# Arabidopsis thaliana Calcium-dependent protein kinase 4 (CPK4)

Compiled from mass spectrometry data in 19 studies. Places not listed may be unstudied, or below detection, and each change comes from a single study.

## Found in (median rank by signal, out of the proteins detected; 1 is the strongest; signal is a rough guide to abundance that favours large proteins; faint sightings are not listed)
- leaf epidermis  #1400 of 3700 (1 study)
- leaf epidermis (Arabidopsis thaliana with Fusarium graminearum)  #1600 of 3600 (1 study)
- cell suspension culture  #2000 of 4800 (1 study)
- mature pollen  #2000 of 3700 (1 study)
- seed  #2900 of 7800 (1 study)
- leaf  #1800 of 2800 (1 study)
- whole plant  #2400 of 4600 (5 studies, 1900 to 6600)
- root  #3000 of 6200 (2 studies, 2400 to 3600)
- shoot  #2300 of 3700 (1 study)
- seedling  #3100 of 6100 (3 studies, 1800 to 3900)

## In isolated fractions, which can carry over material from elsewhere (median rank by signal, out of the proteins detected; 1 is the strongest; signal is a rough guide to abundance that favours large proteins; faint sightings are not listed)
- seedling-fungus co-culture, culture medium (Arabidopsis thaliana with Trichoderma harzianum)  #140 of 560 (1 study)
- cell suspension culture, soluble fraction  #1700 of 6000 (1 study)

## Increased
- pNHP1 line vs wild type [leaves of 28-day-old Arabidopsis thaliana plants]: 1.6× (n=3)
- Cvi-0 vs Col-0, imbibed seeds, monosomal fraction [seeds of Arabidopsis thaliana accession Cvi-0 vs seeds of Arabidopsis thaliana accession Col-0]: 2.2× (n=3)

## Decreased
- nitrogen starvation vs control with nitrogen [Arabidopsis thaliana Col-0 plants]: 1.5× (n=4)
- nitrogen starvation vs control with nitrogen, in atg7 knockout [Arabidopsis thaliana plants]: 1.8× (n=4)